lin-23 (F-box/WD repeat-containing protein lin-23), Caenorhabditis elegans [Q09990]

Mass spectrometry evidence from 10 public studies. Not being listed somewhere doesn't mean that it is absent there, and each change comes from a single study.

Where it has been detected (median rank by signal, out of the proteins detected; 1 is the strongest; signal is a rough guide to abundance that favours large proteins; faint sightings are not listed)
whole organism [#2700 of 5200 (2 studies, 2200 to 3300)]
young adult [#3000 of 5200 (2 studies, 2900 to 3000)]
whole body [#3400 of 5500 (2 studies, 2500 to 4300)]
L4 larva [#3700 of 6000 (1 study)]
whole animal [#3600 of 5500 (2 studies, 3100 to 4100)]

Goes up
whole Caenorhabditis elegans worms; ufd-3 mutant vs wild type: 2.1-fold (n=3)

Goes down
insoluble fraction of lysate from non-synchronized hsp-17 deletion Caenorhabditis elegans heated at 37 °C; added Sip1 vs no added chaperone: 2.6-fold (n=4)
whole adult C. elegans worms; day 5 vs day 1 of adulthood, wild type: 3.5-fold (n=4)